# Polar metabolites in spent culture medium of human BT-474 breast cancer cells under vehicle control (HILIC, negative ion mode)

BT-474 breast cancer cells were grown in RPMI-1640 with 10% dialysed fetal bovine serum, and the medium was sampled after 24 h with DMSO vehicle. The medium was extracted in methanol and measured by targeted HILIC tandem mass spectrometry in negative ion mode. Most of what is detected comes from the medium formulation, modified by what the cells took up or released.

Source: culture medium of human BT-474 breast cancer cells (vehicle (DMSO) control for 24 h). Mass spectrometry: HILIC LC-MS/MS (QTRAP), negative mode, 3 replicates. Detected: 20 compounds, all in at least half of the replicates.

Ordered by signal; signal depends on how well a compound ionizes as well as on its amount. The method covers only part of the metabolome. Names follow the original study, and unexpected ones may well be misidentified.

Glucose
Arginine
Glutamic acid
Aspartic acid
Cystine
Phenylalanine
Asparagine
myo-Inositol
Formic acid
Malic acid
Alanine
Lactic acid
Folic acid
Pyruvic acid
Taurine
Propionic acid
Succinic acid
Uric acid
Citrulline
Riboflavin

Glucose, arginine, glutamate, aspartate and cystine lead the list, matching major components of RPMI-1640.